# Os08g0366100 – Os08g0366100 protein, Oryza sativa

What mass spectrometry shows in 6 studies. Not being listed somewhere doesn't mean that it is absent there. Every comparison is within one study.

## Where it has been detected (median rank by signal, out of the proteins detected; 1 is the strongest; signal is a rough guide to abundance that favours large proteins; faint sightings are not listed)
seedling; rank 910 of 4200 (1 study)
cultured cells; rank 690 of 1900 (1 study)
leaf; rank 1300 of 6800 (2 studies, 1200 to 1500)
seed; rank 1400 of 6000 (1 study)
shoot (Oryza sativa with Rhizoctonia solani); rank 2200 of 4300 (1 study)
shoot; rank 2300 of 4300 (1 study)